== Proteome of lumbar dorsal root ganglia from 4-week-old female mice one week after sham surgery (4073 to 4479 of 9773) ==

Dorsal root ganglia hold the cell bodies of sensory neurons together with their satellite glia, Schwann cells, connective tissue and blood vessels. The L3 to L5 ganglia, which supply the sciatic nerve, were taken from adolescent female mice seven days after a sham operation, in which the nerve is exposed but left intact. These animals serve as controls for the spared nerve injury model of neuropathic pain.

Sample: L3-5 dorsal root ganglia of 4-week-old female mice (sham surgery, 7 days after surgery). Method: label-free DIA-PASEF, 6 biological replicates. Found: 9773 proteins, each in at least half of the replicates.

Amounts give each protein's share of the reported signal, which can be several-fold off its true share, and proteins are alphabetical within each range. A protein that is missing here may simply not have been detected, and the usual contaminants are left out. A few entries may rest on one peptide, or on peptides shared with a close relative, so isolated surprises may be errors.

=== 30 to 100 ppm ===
Alpha-2-macroglobulin-P (A2m); Mth938 domain-containing protein (Aamdc); ATP-binding cassette sub-family A member 2 (Abca2); Phospholipid-transporting ATPase ABCA3 (Abca3); sn-1-specific diacylglycerol lipase ABHD11 (Abhd11); Angiotensin-converting enzyme (Ace); Actin-related protein 3B (Actr3b); Actin-related protein 5 (Actr5); Double-stranded RNA-specific adenosine deaminase (Adar); AarF domain-containing protein kinase 1 (Adck1); Alcohol dehydrogenase 1 (Adh1); A-kinase anchor protein 8-like (Akap8l); Retinal dehydrogenase 2 (Aldh1a2); Arachidonate 5-lipoxygenase-activating protein (Alox5ap); N-acetylglucosamine-6-phosphate deacetylase (Amdhd2); Amphoterin-induced protein 1 (Amigo1); Mineralization regulator ANKH (Ankh); Serine/threonine-protein phosphatase 6 regulatory ankyrin repeat subunit C (Ankrd52).
Aldehyde oxidase 1 (Aox1); Rho GTPase-activating protein 19 (Arhgap19); Rho GTPase-activating protein 31 (Arhgap31); AT-rich interactive domain-containing protein 1A (Arid1a); Activating signal cointegrator 1 complex subunit 3 (Ascc3); Beta-1,4-glucuronyltransferase 1 (B4gat1); BAR/IMD domain-containing adapter protein 2-like 1 (Baiap2l1); BCAS3 microtubule associated cell migration factor (Bcas3); Mitochondrial chaperone BCS1 (Bcs1l); Beclin-1 (Becn1); BLOC-1-related complex subunit 5 (Borcs5); Complement C1q subcomponent subunit B (C1qb); Complement C1q subcomponent subunit C (C1qc); Complement component C9 (C9); Voltage-dependent L-type calcium channel subunit alpha-1C (Cacna1c); Calpain-7 (Capn7); Caskin-2 (Caskin2); Coiled-coil and C2 domain-containing protein 1A (Cc2d1a).
Girdin (Ccdc88a); Coiled-coil domain-containing protein 9 (Ccdc9); Cyclin-Y (Ccny); Centriolar coiled-coil protein of 110 kDa (Ccp110); Cell cycle progression protein 1 (Ccpg1); CD2 antigen cytoplasmic tail-binding protein 2 (Cd2bp2); CD63 antigen (Cd63); Cell division cycle protein 23 homolog (Cdc23); Hsp90 co-chaperone Cdc37-like 1 (Cdc37l1); Cadherin EGF LAG seven-pass G-type receptor 3 (Celsr3); Ceramide synthase 1 (Cers1); Choline/ethanolamine kinase (Chkb); CDGSH iron-sulfur domain-containing protein 2 (Cisd2); ATP-dependent clpX-like chaperone, mitochondrial (Clpx); Contactin-associated protein-like 2 (Cntnap2); Cytochrome c oxidase assembly factor 7 (Coa7); Collectin-12 (Colec12); Procollagen galactosyltransferase 2 (Colgalt2).
COMM domain-containing protein 3 (Commd3); Cleavage and polyadenylation specificity factor subunit 3 (Cpsf3); Protein disulfide isomerase Creld2 (Creld2); Cytokine receptor-like factor 3 (Crlf3); Ciliary rootlet coiled-coil protein 2 (Crocc2); C-reactive protein (Crp); Quinone oxidoreductase-like protein 2 (Cryzl2); Casein kinase I isoform gamma-1 (Csnk1g1/Csnk1g2/Csnk1g3); Casein kinase I isoform gamma-2 (Csnk1g2/Csnk1g3); RNA polymerase-associated protein CTR9 homolog (Ctr9); Plasma membrane ascorbate-dependent reductase CYBRD1 (Cybrd1); Cytochrome P450 2B10 (Cyp2b10); Cytochrome P450 2J6 (Cyp2j6); Cytohesin-1 (Cyth1); Disabled homolog 2 (Dab2); Disabled homolog 2-interacting protein (Dab2ip); L-xylulose reductase (Dcxr); Phospholipase DDHD1 (Ddhd1).
Dihydroorotate dehydrogenase (quinone), mitochondrial (Dhodh); Endoribonuclease Dicer (Dicer1); Death-inducer obliterator 1 (Dido1); Disks large-associated protein 4 (Dlgap4); ATP synthase subunit s, mitochondrial (Dmac2l); Dynein axonemal heavy chain 12 (Dnah12); DnaJ homolog subfamily B member 12 (Dnajb12); DnaJ homolog subfamily C member 18 (Dnajc18); Dedicator of cytokinesis protein 5 (Dock5); Zinc finger protein ubi-d4 (Dpf2); Dolichol-phosphate mannosyltransferase subunit 3 (Dpm3); Dipeptidyl peptidase 9 (Dpp9); Protein C-mannosyl-transferase DPY19L1 (Dpy19l1); Dihydropyrimidine dehydrogenase [NADP(+)] (Dpyd); Endothelin-converting enzyme 1 (Ece1); Ephrin-B1 (Efnb1); Peroxisomal bifunctional enzyme (Ehhadh); Histone-lysine N-methyltransferase EHMT2 (Ehmt2).
Eukaryotic translation initiation factor 5A-2 (Eif5a2); Zinc phosphodiesterase ELAC protein 2 (Elac2); RNA polymerase II elongation factor ELL (Ell); Elongin-A (Eloa); Very long chain fatty acid elongase 4 (Elovl4); EMILIN-1 (Emilin1); Epithelial membrane protein 2 (Emp2); Glutamyl aminopeptidase (Enpep); Endothelial cell-selective adhesion molecule (Esam); Exosome complex component RRP45 (Exosc9); Glycosaminoglycan xylosylkinase (Fam20b); Fanconi-associated nuclease 1 (Fan1); Fibulin-2 (Fbln2); F-box only protein 3 (Fbxo3); F-BAR domain only protein 2 (Fcho2); F-BAR and double SH3 domains protein 2 (Fchsd2); Flap endonuclease 1 (Fen1); Fetuin-B (Fetub).
Fibroblast growth factor 12 (Fgf12); Fibroleukin (Fgl2); FHF complex subunit HOOK-interacting protein 1B (Fhip1b); Bis(5'-adenosyl)-triphosphatase (Fhit); Alpha-ketoglutarate-dependent dioxygenase FTO (Fto); Tissue alpha-L-fucosidase (Fuca1); GA-binding protein alpha chain (Gabpa); UDP-glucose 4-epimerase (Gale); Polypeptide N-acetylgalactosaminyltransferase 1 (Galnt1); Polypeptide N-acetylgalactosaminyltransferase 14 (Galnt14); Gigaxonin (Gan); Guided entry of tail-anchored proteins factor 1 (Get1); GDNF family receptor alpha-1 (Gfra1); GRB10-interacting GYF protein 2 (Gigyf2); ARF GTPase-activating protein GIT2 (Git2); Glutaredoxin-2, mitochondrial (Glrx2); Mannose-1-phosphate guanylyltransferase regulatory subunit alpha (Gmppa); Glypican-4 (Gpc4/Gpc6).
G-patch domain and KOW motifs-containing protein (Gpkow); Golgi pH regulator (Gpr89); Growth factor receptor-bound protein 14 (Grb14); Glutathione S-transferase theta-3 (Gstt3); General transcription factor 3C polypeptide 5 (Gtf3c5); H2-Ab1; GDH/6PGL endoplasmic bifunctional protein (H6pd); Potassium/sodium hyperpolarization-activated cyclic nucleotide-gated channel 2 (Hcn2); Probable ATP-dependent DNA helicase HFM1 (Hfm1); Hexokinase-3 (Hk3); High mobility group protein HMG-I/HMG-Y (Hmga1); Histamine N-methyltransferase (Hnmt); Protein Hook homolog 2 (Hook2); Heat shock 70 kDa protein 13 (Hspa13); Intercellular adhesion molecule 2 (Icam2); Interferon-induced protein with tetratricopeptide repeats 3 (Ifit3); Intraflagellar transport protein 172 homolog (Ift172); Intraflagellar transport protein 22 homolog (Ift22).
Insulin-like growth factor 1 receptor (Igf1r); Inhibitor of nuclear factor kappa-B kinase subunit beta (Ikbkb); Interleukin-6 receptor subunit beta (Il6st); Integrin-linked kinase-associated serine/threonine phosphatase 2C (Ilkap); Integrator complex subunit 1 (Ints1); Integrator complex subunit 7 (Ints7); IQ calmodulin-binding motif-containing protein 1 (Iqcb1); Iron-sulfur cluster assembly 1 homolog, mitochondrial (Isca1); Inositol-tetrakisphosphate 1-kinase (Itpk1); Influenza virus NS1A-binding protein homolog (Ivns1abp); Junctional cadherin 5-associated protein (Jcad); Protein JTB (Jtb); Katanin p80 WD40 repeat-containing subunit B1 (Katnb1); Kelch repeat and BTB domain-containing protein 11 (Kbtbd11); Potassium voltage-gated channel subfamily B member 1 (Kcnb1/Kcnb2); Keratinocyte-associated transmembrane protein 2 (Kct2); Ketohexokinase (Khk); Importin subunit alpha-7 (Kpna6).
Kynurenine--oxoglutarate transaminase 3 (Kyat3); Laminin subunit alpha-3 (Lama3); LEM domain-containing protein 2 (Lemd2); LIM domain kinase 1 (Limk1); Leucine-rich repeat and calponin homology domain-containing protein 1 (Lrch1); Volume-regulated anion channel subunit LRRC8A (Lrrc8a); Volume-regulated anion channel subunit LRRC8C (Lrrc8c); Protein LSM14 homolog A (Lsm14a); Lactotransferrin (Ltf); Mitotic spindle assembly checkpoint protein MAD1 (Mad1l1); Membrane-associated guanylate kinase, WW and PDZ domain-containing protein 2 (Magi2); m-AAA protease-interacting protein 1, mitochondrial (Maip1); Lysosomal alpha-mannosidase (Man2b1); Glycoprotein endo-alpha-1,2-mannosidase-like protein (Maneal); Dual specificity mitogen-activated protein kinase kinase 6 (Map2k6); Mitogen-activated protein kinase kinase kinase kinase 5 (Map4k5); Muscleblind-like protein 2 (Mbnl2); DNA replication licensing factor MCM2 (Mcm2).
Calcium uniporter regulatory subunit MCUb, mitochondrial (Mcub); Methyltransferase-like 26 (Mettl26); Mitoguardin 2 (Miga2); Myeloid cell nuclear differentiation antigen-like protein (Mndal); Adenylyltransferase and sulfurtransferase MOCS3 (Mocs3); Motile sperm domain-containing protein 1 (Mospd1); Multiple PDZ domain protein (Mpdz); MAGUK p55 subfamily member 3 (Mpp3); Large ribosomal subunit protein uL13m (Mrpl13); Large ribosomal subunit protein uL14m (Mrpl14); Large ribosomal subunit protein bL17m (Mrpl17); Large ribosomal subunit protein bL19m (Mrpl19); Large ribosomal subunit protein bL21m (Mrpl21); Large ribosomal subunit protein uL30m (Mrpl30); Large ribosomal subunit protein uL4m (Mrpl4); Small ribosomal subunit protein uS2m (Mrps2); Large ribosomal subunit protein mL65 (Mrps30); Small ribosomal subunit protein bS6m (Mrps6).
DNA mismatch repair protein Msh2 (Msh2); Protein misato homolog 1 (Msto1); Mitochondrial fission regulator 1-like (Mtfr1l); Myotubularin-related protein 12 (Mtmr12); Unconventional myosin-IXa (Myo9a); N-acetylated-alpha-linked acidic dipeptidase 2 (Naalad2); Arylamine N-acetyltransferase 2 (Nat2); Necdin (Ndn); NADH dehydrogenase [ubiquinone] 1 alpha subcomplex assembly factor 4 (Ndufaf4); Ribosome quality control complex subunit NEMF (Nemf); N-myc-interactor (Nmi); NmrA-like family domain-containing protein 1 (Nmral1); H/ACA ribonucleoprotein complex subunit 3 (Nop10); Neuronal pentraxin-1 (Nptx1); Neuronal pentraxin-2 (Nptx2); Cytosolic Fe-S cluster assembly factor NUBP2 (Nubp2); NudC domain-containing protein 2 (Nudcd2); NAD-capped RNA hydrolase NUDT12 (Nudt12).
Tudor-interacting repair regulator protein (Nudt16l1); Protein numb homolog (Numb); Numb-like protein (Numbl); Nuclear pore complex protein Nup107 (Nup107); Nucleoporin Nup37 (Nup37); Nuclear RNA export factor 1 (Nxf1); Protein NYNRIN (Nynrin); Inositol polyphosphate 5-phosphatase OCRL (Ocrl); Oxysterol-binding protein-related protein 6 (Osbpl6); 3-oxoacyl-[acyl-carrier-protein] synthase, mitochondrial (Oxsm); Protein kinase C and casein kinase II substrate protein 3 (Pacsin3); Palladin (Palld); Peptidyl-glycine alpha-amidating monooxygenase (Pam); Poly(A)-specific ribonuclease PARN (Parn); Protein mono-ADP-ribosyltransferase PARP3 (Parp3); Protein mono-ADP-ribosyltransferase PARP4 (Parp4); Pterin-4-alpha-carbinolamine dehydratase 2 (Pcbd2); Programmed cell death protein 4 (Pdcd4).
Phosducin-like protein (Pdcl); 2',5'-phosphodiesterase 12 (Pde12); PDZ and LIM domain protein 2 (Pdlim2); Pescadillo homolog (Pes1); Prefoldin subunit 6 (Pfdn6); 6-phosphofructo-2-kinase/fructose-2,6-bisphosphatase 2 (Pfkfb2); Phosphorylated adapter RNA export protein (Phax); Plakophilin-4 (Pkp4); 1-phosphatidylinositol 4,5-bisphosphate phosphodiesterase gamma-1 (Plcg1); Procollagen-lysine,2-oxoglutarate 5-dioxygenase 1 (Plod1); Plasmalemma vesicle-associated protein (Plvap); Bifunctional polynucleotide phosphatase/kinase (Pnkp); Pyridoxine-5'-phosphate oxidase (Pnpo); DNA-directed RNA polymerase II subunit RPB3 (Polr2c); DNA-directed RNA polymerase III subunit RPC6 (Polr3f); POU domain, class 5, transcription factor 1 (Pou5f1); Peptidyl-prolyl cis-trans isomerase C (Ppic); Inositol hexakisphosphate and diphosphoinositol-pentakisphosphate kinase 1 (Ppip5k1/Ppip5k2).
Periplakin (Ppl); Protein phosphatase 1E (Ppm1e); Protein phosphatase 1F (Ppm1f); Protein phosphatase 1 regulatory subunit 1C (Ppp1r1c); Serine/threonine-protein phosphatase 6 regulatory subunit 1 (Ppp6r1); Polyglutamine-binding protein 1 (Pqbp1); Phosphatidylinositol 3,4,5-trisphosphate-dependent Rac exchanger 1 protein (Prex1); DNA-dependent protein kinase catalytic subunit (Prkdc); Protein arginine N-methyltransferase 3 (Prmt3); Endothelial protein C receptor (Procr); Proline dehydrogenase 1, mitochondrial (Prodh); Protein PRRC2B (Prrc2b); Receptor-type tyrosine-protein phosphatase delta (Ptprd/Ptprf); Receptor-type tyrosine-protein phosphatase eta (Ptprj); Receptor-type tyrosine-protein phosphatase zeta (Ptprz1); 6-pyruvoyl tetrahydrobiopterin synthase (Pts); Sulfhydryl oxidase 2 (Qsox2); Ras-related protein Rab-12 (Rab12).
Ras-related protein Rab-31 (Rab31); Ras-related protein Rab-34 (Rab34); Ras-related protein Rab-39B (Rab39b); GEL complex subunit OPTI (Rab5if); Ras-related protein Rab-9A (Rab9a); Ankycorbin (Rai14); Ral GTPase-activating protein subunit alpha-1 (Ralgapa1); Ral GTPase-activating protein subunit beta (Ralgapb); RNA guanine-N7 methyltransferase activating subunit (Ramac); Ran-binding protein 10 (Ranbp10); Ran-binding protein 6 (Ranbp6); Rap guanine nucleotide exchange factor 4 (Rapgef4); E3 ubiquitin-protein ligase RBBP6 (Rbbp6); Splicing factor 45 (Rbm17); GTP-binding protein REM 2 (Rem2); RalBP1-associated Eps domain-containing protein 2 (Reps2); Regulator of G-protein signaling 6 (Rgs6/Rgs7); Mitochondrial Rho GTPase 2 (Rhot2).
Protein RIC-3 (Ric3); RAB7A-interacting MON1-CCZ1 complex subunit 1 (Rimoc1); Retinaldehyde-binding protein 1 (Rlbp1); E3 ubiquitin-protein ligase RNF13 (Rnf13); RING finger protein 141 (Rnf141); E3 ubiquitin-protein ligase RNF181 (Rnf181); E3 ubiquitin-protein ligase RNF213 (Rnf213); RING finger protein 214 (Rnf214); Rabphilin-3A (Rph3a); Active regulator of SIRT1 (Rps19bp1); Ribonucleoside-diphosphate reductase subunit M2 B (Rrm2b); RUN domain-containing protein 3A (Rundc3a); Sphingosine 1-phosphate receptor 3 (S1pr3); Protein SAAL1 (Saal1); Serine--tRNA ligase, mitochondrial (Sars2); Sodium channel protein type 1 subunit alpha (Scn1a); Protein SCO1 homolog, mitochondrial (Sco1); Short coiled-coil protein (Scoc).
O-phosphoseryl-tRNA(Sec) selenium transferase (Sepsecs); Secreted frizzled-related protein 5 (Sfrp5); Sphingosine-1-phosphate phosphatase 1 (Sgpp1); SH3 domain-binding protein 5-like (Sh3bp5l); Serine hydroxymethyltransferase, cytosolic (Shmt1/Shmt2); Signal-induced proliferation-associated 1-like protein 1 (Sipa1l1); NAD-dependent protein deacylase sirtuin-5, mitochondrial (Sirt5); Sickle tail protein (Skt); Mitochondrial glutamate carrier 2 (Slc25a18); Kidney mitochondrial carrier protein 1 (Slc25a30); Solute carrier family 35 member E1 (Slc35e1); Sodium- and chloride-dependent GABA transporter 3 (Slc6a11); Sodium/hydrogen exchanger 1 (Slc9a1); SRA stem-loop-interacting RNA-binding protein, mitochondrial (Slirp); Mothers against decapentaplegic homolog 4 (Smad4); SWI/SNF-related matrix-associated actin-dependent regulator of chromatin subfamily D member 2 (Smarcd2); Structural maintenance of chromosomes flexible hinge domain-containing protein 1 (Smchd1); Essential MCU regulator, mitochondrial (Smdt1).
Sorting nexin-14 (Snx14); Sorting nexin-16 (Snx16); SPARC-like protein 1 (Sparcl1); Mitochondrial inner membrane m-AAA protease component paraplegin (Spg7); Sphingosine kinase 2 (Sphk2); A-kinase anchor protein SPHKAP (Sphkap); Spindlin-1 (Spin1); Serine palmitoyltransferase 1 (Sptlc1); SRC kinase signaling inhibitor 1 (Srcin1); Stabilin-1 (Stab1); Cohesin subunit SA-2 (Stag2); Signal transducing adapter molecule 2 (Stam2); StAR-related lipid transfer protein 13 (Stard13); STARD3 N-terminal-like protein (Stard3nl); Serine/threonine-protein kinase 10 (Stk10); Syntaxin-6 (Stx6); Syntaxin-binding protein 5 (Stxbp5); Syntaxin-binding protein 5-like (Stxbp5l).
Syncoilin (Sync); Synaptopodin (Synpo); Synaptotagmin-1 (Syt1/Syt2); Synaptotagmin-2 (Syt2); KICSTOR complex protein SZT2 (Szt2); Transforming acidic coiled-coil-containing protein 1 (Tacc1); Serine/threonine-protein kinase TAO1 (Taok1); Deoxyribonuclease TATDN1 (Tatdn1); TBC1 domain family member 10A (Tbc1d10a); TBC1 domain family member 13 (Tbc1d13); TBC1 domain family member 15 (Tbc1d15); TBC1 domain family member 22A (Tbc1d22a); Tubulin-specific chaperone E (Tbce); Tubulin-specific chaperone cofactor E-like protein (Tbcel); Serine/threonine-protein kinase TBK1 (Tbk1); F-box-like/WD repeat-containing protein TBL1XR1 (Tbl1xr1); Treacle protein (Tcof1); Tudor and KH domain-containing protein (Tdrkh).
Testis development-related protein (Tdrp); Transcriptional enhancer factor TEF-1 (Tead1/Tead3); THO complex subunit 1 (Thoc1); Thrombospondin type-1 domain-containing protein 4 (Thsd4); Thymocyte nuclear protein 1 (Thyn1); Mitochondrial import inner membrane translocase subunit Tim9 (Timm9); Triokinase/FMN cyclase (Tkfc); Protein lifeguard 3 (Tmbim1); Endosomal/lysosomal proton channel TMEM175 (Tmem175); Transmembrane protein 192 (Tmem192); Transmembrane protein 50B (Tmem50b); Transmembrane protein 87B (Tmem87b); Mitochondrial import receptor subunit TOM20 homolog (Tomm20); Two pore calcium channel protein 1 (Tpcn1); Tumor protein p63-regulated gene 1-like protein (Tprg1l); Trafficking protein particle complex subunit 1 (Trappc1); Trafficking protein particle complex subunit 3-like protein (Trappc3l); Trafficking protein particle complex subunit 9 (Trappc9).
E3 ubiquitin-protein ligase TRIM33 (Trim33); E3 ubiquitin-protein ligase TRIM47 (Trim47); E3 ubiquitin-protein ligase TRIM56 (Trim56); E3 ubiquitin-protein ligase TRIM65 (Trim65); Transient receptor potential cation channel subfamily V member 1 (Trpv1); TSC22 domain family protein 1 (Tsc22d1); Tetraspanin-7 (Tspan7); Tau-tubulin kinase 1 (Ttbk1); Titin (Ttn); Ubiquitin-conjugating enzyme E2 B (Ube2b); Ubiquitin-conjugating enzyme E2 E1 (Ube2e1/Ube2e2/Ube2e3); Ubiquitin-conjugating enzyme E2 G1 (Ube2g1); E3 ubiquitin-protein ligase UBR5 (Ubr5); Uridine 5'-monophosphate synthase (Umps); Uroporphyrinogen-III synthase (Uros); Ubiquitin carboxyl-terminal hydrolase 24 (Usp24); Ubiquitin carboxyl-terminal hydrolase 25 (Usp25); Ubiquitin carboxyl-terminal hydrolase 39 (Usp39).
Ubiquitin carboxyl-terminal hydrolase 8 (Usp8); Vang-like protein 1 (Vangl1); Very low-density lipoprotein receptor (Vldlr); WD repeat-containing protein 48 (Wdr48); WD repeat-containing protein 5 (Wdr5); Methylosome protein WDR77 (Wdr77); Exportin-T (Xpot); Tyrosine-protein kinase Yes (Yes1); Protein YIPF4 (Yipf4); Zinc finger protein 512 (Znf512); Zinc-regulated GTPase metalloprotein activator 1 (Zng1).